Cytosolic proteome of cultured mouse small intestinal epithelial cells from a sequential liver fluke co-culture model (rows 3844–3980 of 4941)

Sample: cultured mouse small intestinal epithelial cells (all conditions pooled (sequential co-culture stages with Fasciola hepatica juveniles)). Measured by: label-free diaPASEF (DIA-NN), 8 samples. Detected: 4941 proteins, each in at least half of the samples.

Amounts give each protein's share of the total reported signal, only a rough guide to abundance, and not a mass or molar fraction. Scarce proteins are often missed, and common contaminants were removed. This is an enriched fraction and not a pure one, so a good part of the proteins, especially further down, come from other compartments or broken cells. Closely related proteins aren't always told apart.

| Rank | Gene | Protein id | Name | Abundance (ppm) | Found in | Annotated in |
| --- | --- | --- | --- | --- | --- | --- |
| 3844 | Ap1g2 | O88512 | AP-1 complex subunit gamma-like 2 | 19 | 6/8 | Golgi and cytoplasmic vesicle membrane |
| 3845 | Cks1b | P61025 | Cyclin-dependent kinases regulatory subunit 1 | 19 | 6/8 |  |
| 3846 | Tbl2 | Q9R099 | Transducin beta-like protein 2 | 19 | 7/8 |  |
| 3847 | Specc1l | Q2KN98 | Cytospin-A | 19 | 7/8 | cytoplasm and cytoskeleton |
| 3848 | Uxs1 | Q91XL3 | UDP-glucuronic acid decarboxylase 1 | 19 | 6/8 | Golgi |
| 3849 | Fads3 | Q9JJE7 | Fatty acid desaturase 3 | 19 | 8/8 | endoplasmic reticulum |
| 3850 | Mgst1 | Q91VS7 | Microsomal glutathione S-transferase 1 | 19 | 8/8 | endoplasmic reticulum and mitochondrion |
| 3851 | Ipo13 | Q8K0C1 | Importin-13 | 19 | 7/8 | cytoplasm and nucleus |
| 3852 | Thoc6 | Q5U4D9 | THO complex subunit 6 homolog | 19 | 8/8 | nucleus |
| 3853 | Ssna1 | Q9JJ94 | Microtubule nucleation factor SSNA1 | 19 | 6/8 | nucleus and cytoplasm |
| 3854 | Plxnb2 | B2RXS4 | Plexin-B2 | 19 | 8/8 | cell membrane |
| 3855 | Ppan | Q91YU8 | Suppressor of SWI4 1 homolog | 19 | 5/8 | nucleus and nucleolus |
| 3856 | Cpne2 | P59108 | Copine-2 | 19 | 7/8 | cytoplasm and nucleus |
| 3857 | Anks1a | P59672 | Ankyrin repeat and SAM domain-containing protein 1A | 19 | 8/8 | cytoplasm and cell projection |
| 3858 | Raph1 | F2Z3U3 | Ras association (RalGDS/AF-6) and pleckstrin homology domains 1 | 19 | 7/8 |  |
| 3859 | Spcs1 | Q9D958 | Signal peptidase complex subunit 1 | 19 | 5/8 | endoplasmic reticulum |
| 3860 | Ndufa6 | Q9CQZ5 | NADH dehydrogenase [ubiquinone] 1 alpha subcomplex subunit 6 | 19 | 6/8 | mitochondrion |
| 3861 | Sdhb | Q9CQA3 | Succinate dehydrogenase [ubiquinone] iron-sulfur subunit, mitochondrial | 19 | 8/8 | mitochondrion |
| 3862 | Chd8 | Q09XV5 | Chromodomain-helicase-DNA-binding protein 8 | 19 | 7/8 | nucleus |
| 3863 | Aen | Q9CZI9 | Apoptosis-enhancing nuclease | 18 | 8/8 | nucleus and nucleolus |
| 3864 | Gga3 | Q8BMI3 | ADP-ribosylation factor-binding protein GGA3 | 18 | 7/8 | Golgi and endosome membrane |
| 3865 | Ccny | Q8BGU5 | Cyclin-Y | 18 | 7/8 | cell membrane |
| 3866 | Cux1 | P53564 | Homeobox protein cut-like 1 | 18 | 5/8 | nucleus |
| 3867 | Neu3 | Q9JMH7 | Sialidase-3 | 18 | 4/8 | cell membrane and membrane |
| 3868 | Vipas39 | Q8BGQ1 | Spermatogenesis-defective protein 39 homolog | 18 | 6/8 | cytoplasm and cytoplasmic vesicle |
| 3869 | Tbc1d4 | Q8BYJ6 | TBC1 domain family member 4 | 18 | 7/8 | cytoplasm |
| 3870 | Tp53bp2 | Q8CG79 | Apoptosis-stimulating of p53 protein 2 | 18 | 6/8 | cytoplasm and perinuclear region |
| 3871 | Tram1 | Q91V04 | Translocating chain-associated membrane protein 1 | 18 | 6/8 | endoplasmic reticulum |
| 3872 | Creb1 | Q01147 | Cyclic AMP-responsive element-binding protein 1 | 18 | 8/8 | nucleus |
| 3873 | Ndc80 | Q9D0F1 | Kinetochore protein NDC80 homolog | 18 | 5/8 | nucleus and chromosome |
| 3874 | Slc16a1 | P53986 | Monocarboxylate transporter 1 | 18 | 8/8 | cell membrane and basolateral cell membrane |
| 3875 | Eef1akmt2 | Q9D853 | EEF1A lysine methyltransferase 2 | 18 | 7/8 | cytoplasm and nucleus |
| 3876 | Rbm27 | Q5SFM8 | RNA-binding protein 27 | 18 | 8/8 | cytoplasm and nucleus |
| 3877 | Atp7a | Q64430 | Copper-transporting ATPase 1 | 18 | 8/8 | Golgi and cell membrane |
| 3878 | Iqgap3 | F8VQ29 | IQ motif containing GTPase activating protein 3 | 18 | 6/8 |  |
| 3879 | Trmt10c | Q3UFY8 | tRNA methyltransferase 10 homolog C | 18 | 6/8 | mitochondrion |
| 3880 | Ints2 | Q80UK8 | Integrator complex subunit 2 | 18 | 6/8 | nucleus and cytoplasm |
| 3881 | Amfr | Q9R049 | E3 ubiquitin-protein ligase AMFR | 18 | 6/8 | endoplasmic reticulum |
| 3882 | Tsen15 | Q8R3W5 | tRNA-splicing endonuclease subunit Sen15 | 18 | 7/8 | nucleus and nucleolus |
| 3883 | Ppp1r8 | Q8R3G1 | Nuclear inhibitor of protein phosphatase 1 | 18 | 8/8 | nucleus |
| 3884 | Tfam | P40630 | Transcription factor A, mitochondrial | 18 | 8/8 | mitochondrion and nucleus |
| 3885 | Vkorc1l1 | Q6TEK5 | Vitamin K epoxide reductase complex subunit 1-like protein 1 | 18 | 7/8 | endoplasmic reticulum |
| 3886 | Map1lc3b | Q9CQV6 | Microtubule-associated protein 1 light chain 3 beta | 18 | 7/8 | cytoplasmic vesicle and autophagosome membrane |
| 3887 | Ppp1r2 | Q9DCL8 | Protein phosphatase inhibitor 2 | 18 | 7/8 |  |
| 3888 | Nifk | Q91VE6 | MKI67 FHA domain-interacting nucleolar phosphoprotein | 18 | 7/8 | nucleus and nucleolus |
| 3889 | Agpat3 | Q9D517 | 1-acyl-sn-glycerol-3-phosphate acyltransferase gamma | 18 | 6/8 | endoplasmic reticulum and nucleus |
| 3890 | Exosc7 | Q9D0M0 | Exosome complex exonuclease RRP42 | 18 | 7/8 | nucleus and nucleolus |
| 3891 | Calcoco1 | Q8CGU1 | Calcium-binding and coiled-coil domain-containing protein 1 | 18 | 8/8 | cytoplasm and nucleus |
| 3892 | Nsa2 | Q9CR47 | Ribosome biogenesis protein NSA2 homolog | 18 | 7/8 | nucleus and nucleolus |
| 3893 | Ssr4 | Q62186 | Translocon-associated protein subunit delta | 18 | 8/8 | endoplasmic reticulum |
| 3894 | Dok1 | P97465 | Docking protein 1 | 18 | 7/8 | cytoplasm and nucleus |
| 3895 | Plaur | P35456 | Urokinase plasminogen activator surface receptor | 18 | 8/8 | cell membrane and secreted |
| 3896 | Cept1 | Q8BGS7 | Choline/ethanolaminephosphotransferase 1 | 18 | 5/8 | endoplasmic reticulum and nucleus |
| 3897 | Tubgcp4 | Q9D4F8 | Gamma-tubulin complex component 4 | 18 | 7/8 | cytoplasm and cytoskeleton |
| 3898 | Ndufaf7 | Q9CWG8 | Protein arginine methyltransferase NDUFAF7, mitochondrial | 18 | 7/8 | mitochondrion |
| 3899 | Dph6 | Q9CQ28 | Diphthine--ammonia ligase | 18 | 8/8 |  |
| 3900 | Rsf1 | E9PWW9 | Remodeling and spacing factor 1 | 18 | 7/8 |  |
| 3901 | Prnp | P04925 | Major prion protein | 18 | 8/8 | cell membrane and Golgi |
| 3902 | Sfswap | Q3USH5 | Splicing factor, suppressor of white-apricot homolog | 18 | 7/8 | nucleus |
| 3903 | Ier3ip1 | Q9CR20 | Immediate early response 3-interacting protein 1 | 18 | 5/8 | endoplasmic reticulum |
| 3904 | Sltm | Q8CH25 | SAFB-like transcription modulator | 18 | 6/8 | nucleus |
| 3905 | Rex1bd | Q9CYZ6 | Required for excision 1-B domain-containing protein | 18 | 4/8 |  |
| 3906 | Cyb5r1 | Q9DB73 | NADH-cytochrome b5 reductase 1 | 18 | 7/8 | membrane |
| 3907 | Kdm3b | Q6ZPY7 | Lysine-specific demethylase 3B | 18 | 8/8 | nucleus |
| 3908 | Pdk3 | Q922H2 | [Pyruvate dehydrogenase (acetyl-transferring)] kinase isozyme 3, mitochondrial | 18 | 7/8 | mitochondrion |
| 3909 | Pxk | Q8BX57 | PX domain-containing protein kinase-like protein | 18 | 7/8 | cytoplasm and cell membrane |
| 3910 | Fdft1 | P53798 | Squalene synthase | 18 | 7/8 | endoplasmic reticulum |
| 3911 | Cnot6 | Q8K3P5 | CCR4-NOT transcription complex subunit 6 | 18 | 6/8 | cytoplasm and nucleus |
| 3912 | Eef1akmt4-Ece2/Eef1akmt4 | P0DPD9 | EEF1AKMT4-ECE2 readthrough transcript protein | 18 | 8/8 | Golgi and cytoplasmic vesicle |
| 3913 | Chid1 | Q922Q9 | Chitinase domain-containing protein 1 | 18 | 8/8 | secreted and lysosome |
| 3914 | Tfpi | O54819 | Tissue factor pathway inhibitor | 18 | 6/8 | secreted |
| 3915 | Fbxl8 | Q8CIG9 | F-box/LRR-repeat protein 8 | 18 | 8/8 |  |
| 3916 | Mgat1 | P27808 | Alpha-1,3-mannosyl-glycoprotein 2-beta-N-acetylglucosaminyltransferase | 18 | 6/8 | Golgi and cytoplasm |
| 3917 | Heatr5b | Q8C547 | HEAT repeat-containing protein 5B | 18 | 7/8 | cytoplasm and perinuclear region |
| 3918 | Retreg2 | Q6NS82 | Reticulophagy regulator 2 | 18 | 8/8 | endoplasmic reticulum |
| 3919 | Eif4e2 | Q8BMB3 | Eukaryotic translation initiation factor 4E type 2 | 17 | 5/8 | cytoplasm and p-body |
| 3920 | Ythdc2 | B2RR83 | 3'-5' RNA helicase YTHDC2 | 17 | 8/8 | cytoplasm and perinuclear region |
| 3921 | Elmo1 | Q8BPU7 | Engulfment and cell motility protein 1 | 17 | 7/8 | cytoplasm and cell membrane |
| 3922 | Ddx31 | Q6NZQ2 | ATP-dependent DNA helicase DDX31 | 17 | 8/8 | nucleus and nucleolus |
| 3923 | Elp5 | Q99L85 | Elongator complex protein 5 | 17 | 8/8 | nucleus and cytoplasm |
| 3924 | Mrps30 | Q9D0G0 | Large ribosomal subunit protein mL65 | 17 | 8/8 | mitochondrion |
| 3925 | Tmed2 | Q9R0Q3 | Transmembrane emp24 domain-containing protein 2 | 17 | 8/8 | cytoplasmic vesicle membrane and cytoplasmic vesicle |
| 3926 | Csnk1g1/Csnk1g3 | Q8BTH8 | Casein kinase I isoform gamma-1 | 17 | 6/8 | cytoplasm |
| 3927 | Phactr4 | Q501J7 | Phosphatase and actin regulator 4 | 17 | 8/8 | cytoplasm and cell projection |
| 3928 | Custos | Q3UY34 | Protein CUSTOS | 17 | 7/8 | nucleus |
| 3929 | Stxbp3 | Q60770 | Syntaxin-binding protein 3 | 17 | 8/8 | cytoplasm and cytosol |
| 3930 | Nipbl | Q6KCD5 | Nipped-B-like protein | 17 | 5/8 | nucleus and chromosome |
| 3931 | Rpp38 | Q80UU2 | Ribonuclease P protein subunit p38 | 17 | 7/8 | nucleus and nucleolus |
| 3932 | Strbp | Q91WM1 | Spermatid perinuclear RNA-binding protein | 17 | 4/8 | cytoplasm and cytoskeleton |
| 3933 | Snrnp27 | Q8K194 | U4/U6.U5 small nuclear ribonucleoprotein 27 kDa protein | 17 | 7/8 | nucleus |
| 3934 | Smarca2 | Q6DIC0 | SWI/SNF-related matrix-associated actin-dependent regulator of chromatin subfamily A member 2 | 17 | 4/8 | nucleus |
| 3935 | Rpusd2 | Q149F1 | Pseudouridylate synthase RPUSD2 | 17 | 8/8 |  |
| 3936 | Coil | Q5SU73 | Coilin | 17 | 5/8 | nucleus and cajal body |
| 3937 | Fkbp8 | O35465 | Peptidyl-prolyl cis-trans isomerase FKBP8 | 17 | 8/8 | mitochondrion |
| 3938 | Nccrp1 | G3X9C2 | F-box only protein 50 | 17 | 5/8 | cytoplasm |
| 3939 | Gtf3c3 | Q3TMP1 | General transcription factor IIIC, polypeptide 3 | 17 | 7/8 |  |
| 3940 | Dido1 | Q8C9B9 | Death-inducer obliterator 1 | 17 | 7/8 | cytoplasm and nucleus |
| 3941 | Rab28 | Q99KL7 | Ras-related protein Rab-28 | 17 | 7/8 | cell membrane and cytoplasm |
| 3942 | Mrps28 | Q9CY16 | Small ribosomal subunit protein bS1m | 17 | 6/8 | mitochondrion |
| 3943 | Atp5mk | Q78IK2 | ATP synthase F(0) complex subunit k, mitochondrial | 17 | 7/8 | mitochondrion |
| 3944 | Osbpl2 | Q8BX94 | Oxysterol-binding protein-related protein 2 | 17 | 7/8 | cytoplasm and cytosol |
| 3945 | Myo1d | Q5SYD0 | Unconventional myosin-Id | 17 | 6/8 | cytoplasm and perikaryon |
| 3946 | Mrpl2 | Q9D773 | Large ribosomal subunit protein uL2m | 17 | 6/8 | mitochondrion |
| 3947 | COA4 | Q8BT51 | Cytochrome c oxidase assembly factor 4 homolog, mitochondrial | 17 | 6/8 | mitochondrion |
| 3948 | Acaa1a | Q921H8 | 3-ketoacyl-CoA thiolase A, peroxisomal | 17 | 8/8 | peroxisome |
| 3949 | Sdcbp2 | Q99JZ0 | Syntenin-2 | 17 | 8/8 | cytoplasm and nucleus |
| 3950 | Kank1 | E9Q238 | KN motif and ankyrin repeat domains 1 | 17 | 8/8 | cytoplasm and cell cortex |
| 3951 | Racgap1 | Q9WVM1 | Rac GTPase-activating protein 1 | 17 | 6/8 | nucleus and cytoplasm |
| 3952 | Cetn3 | O35648 | Centrin-3 | 17 | 7/8 | cytoplasm and cytoskeleton |
| 3953 | Kif1c | O35071 | Kinesin-like protein KIF1C | 17 | 8/8 | cytoplasm and cytoskeleton |
| 3954 | Atg4b | Q8BGE6 | Cysteine protease ATG4B | 17 | 8/8 | cytoplasm and cytosol |
| 3955 | Zfp326 | A0A0R4J098 | DBIRD complex subunit ZNF326 | 17 | 7/8 |  |
| 3956 | Tox4 | Q8BU11 | TOX high mobility group box family member 4 | 17 | 7/8 | nucleus and chromosome |
| 3957 | Tpst2 | O88856 | Protein-tyrosine sulfotransferase 2 | 17 | 7/8 | Golgi |
| 3958 | Lemd2 | Q6DVA0 | LEM domain-containing protein 2 | 17 | 6/8 | nucleus and cytoplasm |
| 3959 | Telo2 | Q9DC40 | Telomere length regulation protein TEL2 homolog | 17 | 8/8 | cytoplasm and membrane |
| 3960 | Cnot11 | Q9CWN7 | CCR4-NOT transcription complex subunit 11 | 17 | 8/8 | cytoplasm and nucleus |
| 3961 | Cyld | Q80TQ2 | Ubiquitin carboxyl-terminal hydrolase CYLD | 17 | 7/8 | cytoplasm and perinuclear region |
| 3962 | Braf | P28028 | Serine/threonine-protein kinase B-raf | 17 | 7/8 | nucleus and cytoplasm |
| 3963 | Nol6 | Q8R5K4 | Nucleolar protein 6 | 17 | 7/8 | nucleus and nucleolus |
| 3964 | Arl5a | Q80ZU0 | ADP-ribosylation factor-like protein 5A | 17 | 4/8 |  |
| 3965 | Chtop | Q9CY57 | Chromatin target of PRMT1 protein | 17 | 8/8 | nucleus and nucleolus |
| 3966 | Ubqln4 | Q99NB8 | Ubiquilin-4 | 17 | 7/8 | nucleus and cytoplasm |
| 3967 | Pnpo | Q91XF0 | Pyridoxine-5'-phosphate oxidase | 17 | 4/8 |  |
| 3968 | Reep4 | Q8K072 | Receptor expression-enhancing protein 4 | 17 | 5/8 | endoplasmic reticulum |
| 3969 | Mest | Q07646 | Mesoderm-specific transcript protein | 17 | 5/8 | endoplasmic reticulum |
| 3970 | Mindy3 | Q9CV28 | Ubiquitin carboxyl-terminal hydrolase MINDY-3 | 17 | 8/8 | nucleus |
| 3971 | Mrpl46 | Q9EQI8 | Large ribosomal subunit protein mL46 | 17 | 8/8 | mitochondrion |
| 3972 | Cnp | P16330 | 2',3'-cyclic-nucleotide 3'-phosphodiesterase | 17 | 7/8 | membrane and melanosome |
| 3973 | Tmed7 | D3YZZ5 | Transmembrane emp24 domain-containing protein 7 | 17 | 8/8 |  |
| 3974 | Gda | Q9R111 | Guanine deaminase | 17 | 7/8 |  |
| 3975 | Nanp | Q9CPT3 | N-acylneuraminate-9-phosphatase | 17 | 5/8 |  |
| 3976 | Med1 | Q925J9 | Mediator of RNA polymerase II transcription subunit 1 | 16 | 7/8 | nucleus |
| 3977 | Smad2 | Q62432 | Mothers against decapentaplegic homolog 2 | 16 | 4/8 | cytoplasm and nucleus |
| 3978 | Nudt16 | Q6P3D0 | U8 snoRNA-decapping enzyme | 16 | 7/8 | nucleus and nucleolus |
| 3979 | Trappc6a | Q78XR0 | Trafficking protein particle complex subunit 6A | 16 | 6/8 | Golgi and endoplasmic reticulum |
| 3980 | Lrch1 | P62046 | Leucine-rich repeat and calponin homology domain-containing protein 1 | 16 | 6/8 | cytoplasm |